== Strada STE20-related kinase adapter protein alpha in Rattus norvegicus ==

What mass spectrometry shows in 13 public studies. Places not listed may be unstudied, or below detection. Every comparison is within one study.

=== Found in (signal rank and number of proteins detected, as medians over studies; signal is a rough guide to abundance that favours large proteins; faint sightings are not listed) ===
spermatids; #500 of 4200 (1 study)
spermatocytes; #680 of 4300 (1 study)
testis; #1600 of 2900 (3 studies, 1400 to 2700)
Sertoli cells; #2300 of 4400 (1 study)
NR8383 cells; #3300 of 6000 (1 study)
spinal cord; #3500 of 6000 (2 studies, 3300 to 3700)
cerebellum molecular layer; #3300 of 5100 (1 study)
neurointermediate lobe of pituitary; #4000 of 7300 (2 studies, 3900 to 4200)
hippocampus; #4400 of 8500 (2 studies, 4100 to 4800)
INS-1E cells; #5900 of 10000 (1 study)

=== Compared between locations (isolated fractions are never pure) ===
Rattus norvegicus; testis vs kidney: quantified only in testis (n=4)